Title: arhgdig, Alcohol dehydrogenase 1, Xenopus tropicalis

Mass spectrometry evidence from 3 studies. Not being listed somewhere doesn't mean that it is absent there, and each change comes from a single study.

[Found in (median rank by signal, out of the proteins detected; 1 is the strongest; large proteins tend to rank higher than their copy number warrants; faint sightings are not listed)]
toe tip  rank 120 of 2300 (1 study)
embryo  rank 350 of 1900 (1 study)
toe tip with claw  rank 570 of 2100 (1 study)
back skin  rank 580 of 2100 (1 study)

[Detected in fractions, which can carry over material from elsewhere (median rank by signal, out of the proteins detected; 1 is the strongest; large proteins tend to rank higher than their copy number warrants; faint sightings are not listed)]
skin, stratum corneum  rank 240 of 1200 (1 study)

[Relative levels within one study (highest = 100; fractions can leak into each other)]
toe tip 100, back skin 19, toe tip with claw 15

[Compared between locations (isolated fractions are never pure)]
clawless outer toe tips vs back skin, in Xenopus tropicalis: 5.2x higher (n=3)